Dmel\CG18259 – FI13061p in Drosophila melanogaster [Q9VWQ6]

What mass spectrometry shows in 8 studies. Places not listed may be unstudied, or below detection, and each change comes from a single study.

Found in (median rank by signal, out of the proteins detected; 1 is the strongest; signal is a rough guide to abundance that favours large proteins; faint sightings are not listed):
- head [rank 2300 of 5300 (1 study)]
- prepupa [rank 4100 of 6900 (1 study)]

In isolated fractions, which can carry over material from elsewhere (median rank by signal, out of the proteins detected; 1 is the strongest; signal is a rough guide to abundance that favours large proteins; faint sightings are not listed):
- embryo, nucleus [rank 450 of 3600 (1 study)]
- L2-4 cells, final pellet [rank 690 of 3300 (1 study)]

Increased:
- dissected guts of adult female Drosophila melanogaster; P. entomophila infection (16 h) vs uninfected: 1.5-fold (n=5)

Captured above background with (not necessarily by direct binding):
- anti-FLAG pull-downs from Drosophila melanogaster ovaries; H2A.Z-FlagHA pull-down vs control pull-down: quantified only in H2A.Z bait (n=3)
- oligo-dT polyA+ RNA pull-downs from Drosophila S2 cells; UV crosslinked vs non-crosslinked: 3.4-fold (n=3)
- immunoprecipitates from Drosophila melanogaster S2 cells; anti-RPII215 IP from UV-irradiated cells vs control IgG IP: 4.3-fold (n=6)